Title: Homo sapiens Hypoxia-inducible lipid droplet-associated protein (HILPDA) [Q9Y5L2]

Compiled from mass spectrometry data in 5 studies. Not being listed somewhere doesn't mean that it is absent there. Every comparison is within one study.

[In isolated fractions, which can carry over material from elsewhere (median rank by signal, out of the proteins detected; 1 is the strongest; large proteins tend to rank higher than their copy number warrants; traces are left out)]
• SUM159PT cells, lipid droplets [#94 of 620 (1 study)]

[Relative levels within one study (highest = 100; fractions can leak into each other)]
• HCC1187 cells 100, HCC1569 cells 84, LCC2 cells 65, SK-BR-3 cells 63, down to MCF7 cells 36

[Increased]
• human Ff-I01 iPSCs differentiated into hepatocyte-like cells in 2D culture; day 4 of differentiation vs day 0 iPSCs: 2.5× (n=2)
• human Ff-I01 iPSCs differentiated into hepatocyte-like cells in 2D culture; day 7 of differentiation vs day 0 iPSCs: 3.8× (n=3)
• human Ff-I01 iPSCs differentiated into hepatocyte-like cells in 2D culture; day 9 of differentiation vs day 0 iPSCs: 4.2× (n=3)
• human Ff-I01 iPSCs differentiated into hepatocyte-like cells in 2D culture; day 11 of differentiation vs day 0 iPSCs: 3.3× (n=3)
• human Ff-I01 iPSCs differentiated into hepatocyte-like cells in 2D culture; day 21 of differentiation vs day 0 iPSCs: 3.8× (n=3)

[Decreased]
• human HEK293T cells; MG132 vs DMSO in complete medium: 2.1× (n=4)

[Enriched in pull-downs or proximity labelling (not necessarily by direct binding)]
• streptavidin pull-downs from human RCC4 clear cell renal carcinoma cells expressing TurboID fusions; HILPDA-TurboID pull-down vs NES-TurboID pull-down: quantified only in HILPDA bait (n=2)